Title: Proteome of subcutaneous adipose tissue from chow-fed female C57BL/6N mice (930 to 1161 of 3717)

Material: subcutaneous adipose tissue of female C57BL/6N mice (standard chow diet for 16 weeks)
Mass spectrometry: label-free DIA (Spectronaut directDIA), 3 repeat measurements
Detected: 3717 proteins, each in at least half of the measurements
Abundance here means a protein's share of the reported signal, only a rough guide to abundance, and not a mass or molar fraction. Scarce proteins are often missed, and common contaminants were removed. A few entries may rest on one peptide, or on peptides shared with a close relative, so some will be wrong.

P01634, Ig kappa chain V-V region MOPC 21: 85 ppm
Ifitm2, Interferon-induced transmembrane protein 2 [Q99J93]: 85 ppm
Atp6v0d1, V-type proton ATPase subunit d 1 [P51863]: 85 ppm
Naca, Nascent polypeptide-associated complex subunit alpha, muscle-specific form [P70670]: 85 ppm
Spon1, Spondin-1 [Q8VCC9]: 85 ppm
Gnai1, Guanine nucleotide-binding protein G(i) subunit alpha-1 [B2RSH2]: 85 ppm
Col18a1, Collagen alpha-1(XVIII) chain [P39061]: 84 ppm
Myl6b, Myosin light chain 6B [Q8CI43]: 84 ppm
Tubb3, Tubulin beta-3 chain [Q9ERD7]: 84 ppm
Dcaf8, DDB1- and CUL4-associated factor 8 [Q8N7N5]: 84 ppm
Srsf5, Serine/arginine-rich splicing factor 5 [O35326]: 84 ppm
Srrt, Serrate RNA effector molecule homolog [Q99MR6]: 84 ppm
Gsr, Glutathione reductase, mitochondrial [P47791]: 84 ppm
Matr3, Matrin-3 [Q8K310]: 84 ppm
Ldhb, L-lactate dehydrogenase B chain [P16125]: 84 ppm
Psmc6, 26S proteasome regulatory subunit 10B [P62334]: 83 ppm
Gyg1, Glycogenin-1 [Q9R062]: 83 ppm
Cand1, Cullin-associated NEDD8-dissociated protein 1 [Q6ZQ38]: 83 ppm
Atp1b3, Sodium/potassium-transporting ATPase subunit beta-3 [P97370]: 83 ppm
Serbp1, SERPINE1 mRNA-binding protein 1 [Q9CY58]: 83 ppm
Sepsecs, O-phosphoseryl-tRNA(Sec) selenium transferase [Q6P6M7]: 83 ppm
Nqo2, Ribosyldihydronicotinamide dehydrogenase [quinone] [Q9JI75]: 83 ppm
Dars1, Aspartate--tRNA ligase, cytoplasmic [Q922B2]: 83 ppm
Gng12, Guanine nucleotide-binding protein G(I)/G(S)/G(O) subunit gamma-12 [Q9DAS9]: 83 ppm
Pts, 6-pyruvoyl tetrahydrobiopterin synthase [Q9R1Z7]: 83 ppm
Apoa4, Apolipoprotein A-IV [P06728]: 83 ppm
Fam3c, Protein FAM3C [Q91VU0]: 83 ppm
Erh, Enhancer of rudimentary homolog [P84089]: 82 ppm
Snrpa1, U2 small nuclear ribonucleoprotein A' [P57784]: 82 ppm
Oplah, 5-oxoprolinase [Q8K010]: 82 ppm
Hsd11b1, 11-beta-hydroxysteroid dehydrogenase 1 [P50172]: 82 ppm
Ahcyl1, S-adenosylhomocysteine hydrolase-like protein 1 [Q80SW1]: 82 ppm
Cbx3, Chromobox protein homolog 3 [P23198]: 82 ppm
Acad8, Isobutyryl-CoA dehydrogenase, mitochondrial [Q9D7B6]: 82 ppm
Stx7, Syntaxin-7 [O70439]: 82 ppm
Dctn6, Dynactin subunit 6 [Q9WUB4]: 82 ppm
Trim28, Transcription intermediary factor 1-beta [Q62318]: 82 ppm
Cwc15, Spliceosome-associated protein CWC15 homolog [Q9JHS9]: 81 ppm
Plxdc2, Plexin domain-containing protein 2 [Q9DC11]: 81 ppm
Mapre1, Microtubule-associated protein RP/EB family member 1 [Q61166]: 81 ppm
Erlin2, Erlin-2 [Q8BFZ9]: 81 ppm
Glrx3, Glutaredoxin-3 [Q9CQM9]: 81 ppm
Capg, Macrophage-capping protein [P24452]: 81 ppm
Vasp, Vasodilator-stimulated phosphoprotein [P70460]: 81 ppm
Grn, Progranulin [P28798]: 81 ppm
Mccc2, Methylcrotonoyl-CoA carboxylase beta chain, mitochondrial [Q3ULD5]: 81 ppm
Rps20, Small ribosomal subunit protein uS10 [P60867]: 81 ppm
Myl9, Myosin regulatory light polypeptide 9 [Q9CQ19]: 81 ppm
S100a4, Protein S100-A4 [P07091]: 80 ppm
Hmgcs2, Hydroxymethylglutaryl-CoA synthase, mitochondrial [P54869]: 80 ppm
Npc2, NPC intracellular cholesterol transporter 2 [Q9Z0J0]: 80 ppm
Gmpr2, GMP reductase 2 [Q99L27]: 80 ppm
Tpsb2, Tryptase beta-2 [P21845]: 80 ppm
Rpl7, Large ribosomal subunit protein uL30 [P14148]: 80 ppm
Rpl7a, Large ribosomal subunit protein eL8 [P12970]: 80 ppm
Got1, Aspartate aminotransferase, cytoplasmic [P05201]: 80 ppm
Gss, Glutathione synthetase [P51855]: 80 ppm
Akr1b7, Aldo-keto reductase family 1 member B7 [P21300]: 80 ppm
Rab18, Ras-related protein Rab-18 [P35293]: 80 ppm
Sbspon, Somatomedin-B and thrombospondin type-1 domain-containing protein [Q3UPR9]: 80 ppm
P18528, Ig heavy chain V region 6.96: 80 ppm
Snx6, Sorting nexin-6 [Q6P8X1]: 80 ppm
Prkar2a, cAMP-dependent protein kinase type II-alpha regulatory subunit [P12367]: 80 ppm
Slc12a2, Solute carrier family 12 member 2 [P55012]: 79 ppm
Itga7, Integrin alpha-7 [Q61738]: 79 ppm
Ywhaq, 14-3-3 protein theta [P68254]: 79 ppm
Edf1, Endothelial differentiation-related factor 1 [Q9JMG1]: 79 ppm
Snx12, Sorting nexin-12 [O70493]: 79 ppm
Eif3j1, Eukaryotic translation initiation factor 3 subunit J-A [Q3UGC7]: 79 ppm
Rab14, Ras-related protein Rab-14 [Q91V41]: 79 ppm
Tapbp, Tapasin [Q9R233]: 79 ppm
Cap1, Adenylyl cyclase-associated protein 1 [P40124]: 79 ppm
Nudc, Nuclear migration protein nudC [O35685]: 78 ppm
Supt16h, FACT complex subunit SPT16 [Q920B9]: 78 ppm
Arhgap1, Rho GTPase-activating protein 1 [Q5FWK3]: 78 ppm
Cog6, Conserved oligomeric Golgi complex subunit 6 [Q8R3I3]: 78 ppm
Rab4b, Ras-related protein Rab-4B [Q91ZR1]: 78 ppm
Ptpn11, Tyrosine-protein phosphatase non-receptor type 11 [P35235]: 77 ppm
Serpinb1a, Leukocyte elastase inhibitor A [Q9D154]: 77 ppm
Snrpb, Small nuclear ribonucleoprotein-associated protein B [P27048]: 77 ppm
Epdr1, Mammalian ependymin-related protein 1 [Q99M71]: 77 ppm
Clca3a1, Calcium-activated chloride channel regulator 3A-1 [Q9QX15]: 77 ppm
Cacybp, Calcyclin-binding protein [Q9CXW3]: 77 ppm
Uchl1, Ubiquitin carboxyl-terminal hydrolase isozyme L1 [Q9R0P9]: 77 ppm
Cdcp3, Putative DMBT1-like protein [Q8BZE1]: 77 ppm
Cutc, Copper homeostasis protein cutC homolog [Q9D8X1]: 77 ppm
Rras, Ras-related protein R-Ras [P10833]: 77 ppm
Snd1, Staphylococcal nuclease domain-containing protein 1 [Q78PY7]: 77 ppm
Anxa11, Annexin A11 [P97384]: 77 ppm
Sf3b2, Splicing factor 3B subunit 2 [Q3UJB0]: 76 ppm
Sumo2, Small ubiquitin-related modifier 2 [P61957]: 76 ppm
Zyx, Zyxin [Q62523]: 76 ppm
Apmap, Adipocyte plasma membrane-associated protein [Q9D7N9]: 76 ppm
Nudt10, Diphosphoinositol polyphosphate phosphohydrolase 3-alpha [P0C027]: 76 ppm
Btd, Biotinidase [Q8CIF4]: 76 ppm
Gars1, Glycine--tRNA ligase [Q9CZD3]: 76 ppm
Dglucy, D-glutamate cyclase, mitochondrial [Q8BH86]: 76 ppm
Rab7a, Ras-related protein Rab-7a [P51150]: 75 ppm
Dtd2, D-aminoacyl-tRNA deacylase 2 [Q8BHA3]: 75 ppm
Ldhd, Probable D-lactate dehydrogenase, mitochondrial [Q7TNG8]: 75 ppm
Itga6, Integrin alpha-6 [Q61739]: 75 ppm
Glud1, Glutamate dehydrogenase 1, mitochondrial [P26443]: 75 ppm
Hars1, Histidine--tRNA ligase, cytoplasmic [Q61035]: 75 ppm
Ttn, Titin [A2ASS6]: 75 ppm
Eif3f, Eukaryotic translation initiation factor 3 subunit F [Q9DCH4]: 75 ppm
C4b, Complement C4-B [P01029]: 75 ppm
Akap12, A-kinase anchor protein 12 [Q9WTQ5]: 74 ppm
Lgals7, Galectin-7 [O54974]: 74 ppm
Pcna, Proliferating cell nuclear antigen [P17918]: 74 ppm
Cryzl1, Quinone oxidoreductase-like protein 1 [Q921W4]: 74 ppm
Retnla, Resistin-like alpha [Q9EP95]: 74 ppm
Ccar1, Cell division cycle and apoptosis regulator protein 1 [Q8CH18]: 74 ppm
Serpinf2, Alpha-2-antiplasmin [Q61247]: 74 ppm
Ak1, Adenylate kinase isoenzyme 1 [Q9R0Y5]: 74 ppm
Caprin1, Caprin-1 [Q60865]: 74 ppm
Col6a2, Collagen alpha-2(VI) chain [Q02788]: 74 ppm
Ap2m1, AP-2 complex subunit mu [P84091]: 74 ppm
Sephs2, Selenide, water dikinase 2 [P97364]: 73 ppm
Lamp1, Lysosome-associated membrane glycoprotein 1 [P11438]: 73 ppm
Chpt1, Cholinephosphotransferase 1 [Q8C025]: 73 ppm
Map4, Microtubule-associated protein 4 [P27546]: 73 ppm
Vamp3, Vesicle-associated membrane protein 3 [P63024]: 73 ppm
C1ra, Complement C1r-A subcomponent [Q8CG16]: 73 ppm
Npl, N-acetylneuraminate lyase [Q9DCJ9]: 73 ppm
Septin9, Septin-9 [Q80UG5]: 73 ppm
Cstb, Cystatin-B [Q62426]: 72 ppm
Atp5f1d, ATP synthase F(1) complex subunit delta, mitochondrial [Q9D3D9]: 72 ppm
Adh7, All-trans-retinol dehydrogenase [NAD(+)] ADH7 [Q64437]: 72 ppm
Gclm, Glutamate--cysteine ligase regulatory subunit [O09172]: 72 ppm
Asrgl1, Isoaspartyl peptidase/L-asparaginase [Q8C0M9]: 72 ppm
Rab6a, Ras-related protein Rab-6A [P35279]: 72 ppm
Hacd2, Very-long-chain (3R)-3-hydroxyacyl-CoA dehydratase 2 [Q9D3B1]: 72 ppm
Naga, Alpha-N-acetylgalactosaminidase [Q9QWR8]: 72 ppm
Adissp, Adipose-secreted signaling protein [Q9D1K7]: 72 ppm
Ndufc2, NADH dehydrogenase [ubiquinone] 1 subunit C2 [Q9CQ54]: 72 ppm
As3mt, Arsenite methyltransferase [Q91WU5]: 72 ppm
Purb, Transcriptional regulator protein Pur-beta [O35295]: 72 ppm
Rpl17, Large ribosomal subunit protein uL22 [Q9CPR4]: 72 ppm
Cryl1, Lambda-crystallin homolog [Q99KP3]: 71 ppm
Sarnp, SAP domain-containing ribonucleoprotein [Q9D1J3]: 71 ppm
Pgrmc1, Membrane-associated progesterone receptor component 1 [O55022]: 71 ppm
Uqcrq, Cytochrome b-c1 complex subunit 8 [Q9CQ69]: 71 ppm
Cadm4, Cell adhesion molecule 4 [Q8R464]: 71 ppm
Slc25a11, Mitochondrial 2-oxoglutarate/malate carrier protein [Q9CR62]: 71 ppm
Psmb2, Proteasome subunit beta type-2 [Q9R1P3]: 71 ppm
Eif3c, Eukaryotic translation initiation factor 3 subunit C [Q8R1B4]: 71 ppm
Hdgfl3, Hepatoma-derived growth factor-related protein 3 [Q9JMG7]: 71 ppm
Fkbp4, Peptidyl-prolyl cis-trans isomerase FKBP4 [P30416]: 71 ppm
Ddb1, DNA damage-binding protein 1 [Q3U1J4]: 71 ppm
Atp5f1e, ATP synthase F(1) complex subunit epsilon, mitochondrial [P56382]: 71 ppm
Siglec1, Sialoadhesin [Q62230]: 71 ppm
Cav2, Caveolin-2 [Q9WVC3]: 71 ppm
Gng5, Guanine nucleotide-binding protein G(I)/G(S)/G(O) subunit gamma-5 [Q80SZ7]: 71 ppm
Ostf1, Osteoclast-stimulating factor 1 [Q62422]: 71 ppm
Eln, Elastin [P54320]: 71 ppm
Ndufs5, NADH dehydrogenase [ubiquinone] iron-sulfur protein 5 [Q99LY9]: 71 ppm
Sord, Sorbitol dehydrogenase [Q64442]: 71 ppm
Abhd5, 1-acylglycerol-3-phosphate O-acyltransferase ABHD5 [Q9DBL9]: 71 ppm
Ube2k, Ubiquitin-conjugating enzyme E2 K [P61087]: 71 ppm
Cst3, Cystatin-C [P21460]: 71 ppm
Hint2, Adenosine 5'-monophosphoramidase HINT2 [Q9D0S9]: 70 ppm
P01878, Ig alpha chain C region: 70 ppm
Hspa4l, Heat shock 70 kDa protein 4L [P48722]: 70 ppm
Gamt, Guanidinoacetate N-methyltransferase [O35969]: 70 ppm
Ptbp2, Polypyrimidine tract-binding protein 2 [Q91Z31]: 70 ppm
Col4a1, Collagen alpha-1(IV) chain [P02463]: 70 ppm
Trappc3, Trafficking protein particle complex subunit 3 [O55013]: 70 ppm
Gnaq, Guanine nucleotide-binding protein G(q) subunit alpha [P21279]: 70 ppm
Nit1, Deaminated glutathione amidase [Q8VDK1]: 70 ppm
C1s1, Complement C1s-1 subcomponent [Q8CG14]: 70 ppm
Ptbp3, Polypyrimidine tract-binding protein 3 [Q8BHD7]: 70 ppm
Nif3l1, NIF3-like protein 1 [Q9EQ80]: 70 ppm
C1qa, Complement C1q subcomponent subunit A [P98086]: 69 ppm
P18525, Ig heavy chain V region 5-84: 69 ppm
Aldh1a7, Aldehyde dehydrogenase, cytosolic 1 [O35945]: 69 ppm
Grb2, Growth factor receptor-bound protein 2 [Q60631]: 69 ppm
Pspc1, Paraspeckle component 1 [Q8R326]: 69 ppm
Hyou1, Hypoxia up-regulated protein 1 [Q9JKR6]: 69 ppm
Ndufa10, NADH dehydrogenase [ubiquinone] 1 alpha subcomplex subunit 10, mitochondrial [Q99LC3]: 69 ppm
Arpc1b, Actin-related protein 2/3 complex subunit 1B [Q9WV32]: 69 ppm
Apex1, DNA repair nuclease/redox regulator APEX1 [P28352]: 69 ppm
Sh3glb2, Endophilin-B2 [Q8R3V5]: 69 ppm
Itih1, Inter-alpha-trypsin inhibitor heavy chain H1 [Q61702]: 69 ppm
Rela, Transcription factor p65 [Q04207]: 69 ppm
Psmc1, 26S proteasome regulatory subunit 4 [P62192]: 68 ppm
Ndufv2, NADH dehydrogenase [ubiquinone] flavoprotein 2, mitochondrial [Q9D6J6]: 68 ppm
Ace, Angiotensin-converting enzyme [P09470]: 68 ppm
Nmt1, Glycylpeptide N-tetradecanoyltransferase 1 [O70310]: 68 ppm
Fbl, rRNA 2'-O-methyltransferase fibrillarin [P35550]: 68 ppm
Afdn, Afadin [Q9QZQ1]: 68 ppm
Serpina6, Corticosteroid-binding globulin [Q06770]: 68 ppm
Akr7a2, Aflatoxin B1 aldehyde reductase member 2 [Q8CG76]: 68 ppm
Cpt2, Carnitine O-palmitoyltransferase 2, mitochondrial [P52825]: 68 ppm
Wasf2, Actin-binding protein WASF2 [Q8BH43]: 68 ppm
Lactb2, Endoribonuclease LACTB2 [Q99KR3]: 68 ppm
Taok1, Serine/threonine-protein kinase TAO1 [Q5F2E8]: 68 ppm
Islr, Immunoglobulin superfamily containing leucine-rich repeat protein [Q6GU68]: 68 ppm
Lrp1b, Low-density lipoprotein receptor-related protein 1B [Q9JI18]: 68 ppm
Jpt2, Jupiter microtubule associated homolog 2 [Q6PGH2]: 68 ppm
Slc25a20, Mitochondrial carnitine/acylcarnitine carrier protein [Q9Z2Z6]: 68 ppm
Tpm1, Tropomyosin alpha-1 chain [P58771]: 67 ppm
Map3k20, Mitogen-activated protein kinase kinase kinase 20 [Q9ESL4]: 67 ppm
Raver1, Ribonucleoprotein PTB-binding 1 [Q9CW46]: 67 ppm
Gsta4, Glutathione S-transferase A4 [P24472]: 67 ppm
Cbr2, Carbonyl reductase [NADPH] 2 [P08074]: 67 ppm
Puf60, Poly(U)-binding-splicing factor PUF60 [Q3UEB3]: 67 ppm
Des, Desmin [P31001]: 67 ppm
Lonp1, Lon protease homolog, mitochondrial [Q8CGK3]: 67 ppm
Sgcd, Delta-sarcoglycan [P82347]: 67 ppm
Atp2b4, Plasma membrane calcium-transporting ATPase 4 [Q6Q477]: 67 ppm
Ybx1, Y-box-binding protein 1 [P62960]: 67 ppm
Acaa1b, 3-ketoacyl-CoA thiolase B, peroxisomal [Q8VCH0]: 67 ppm
Tcea1, Transcription elongation factor A protein 1 [P10711]: 67 ppm
Parva, Alpha-parvin [Q9EPC1]: 67 ppm
Celf2, CUGBP Elav-like family member 2 [Q9Z0H4]: 67 ppm
Psmd5, 26S proteasome non-ATPase regulatory subunit 5 [Q8BJY1]: 66 ppm
G3bp1, Ras GTPase-activating protein-binding protein 1 [P97855]: 66 ppm
Stx12, Syntaxin-12 [Q9ER00]: 66 ppm
Khdrbs1, KH domain-containing, RNA-binding, signal transduction-associated protein 1 [Q60749]: 66 ppm
Drap1, Dr1-associated corepressor [Q9D6N5]: 66 ppm
Fxyd1, Phospholemman [Q9Z239]: 66 ppm
Znf185, Zinc finger protein 185 [Q62394]: 66 ppm
Hook3, Protein Hook homolog 3 [Q8BUK6]: 66 ppm
Nedd4, E3 ubiquitin-protein ligase NEDD4 [P46935]: 66 ppm
Pdap1, 28 kDa heat- and acid-stable phosphoprotein [Q3UHX2]: 66 ppm
Cox7a2, Cytochrome c oxidase subunit 7A2, mitochondrial [P48771]: 66 ppm
Dctn1, Dynactin subunit 1 [O08788]: 66 ppm
Necap1, Adaptin ear-binding coat-associated protein 1 [Q9CR95]: 66 ppm
Ugp2, UTP--glucose-1-phosphate uridylyltransferase [Q91ZJ5]: 65 ppm
Flot2, Flotillin-2 [Q60634]: 65 ppm
Eif5, Eukaryotic translation initiation factor 5 [P59325]: 65 ppm
Srsf4, Serine/arginine-rich splicing factor 4 [Q8VE97]: 65 ppm